PRKAG3 (5'-AMP-activated protein kinase subunit gamma-3), Homo sapiens

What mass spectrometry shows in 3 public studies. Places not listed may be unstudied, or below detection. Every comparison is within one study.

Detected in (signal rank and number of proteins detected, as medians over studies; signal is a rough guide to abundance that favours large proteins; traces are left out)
- soleus muscle — #1100 of 5800 (1 study)
- skeletal muscle — #3300 of 5100 (1 study)

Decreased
- vastus lateralis skeletal muscle of adult men | long-term endurance training vs untrained, in men | 1.5x (n=9)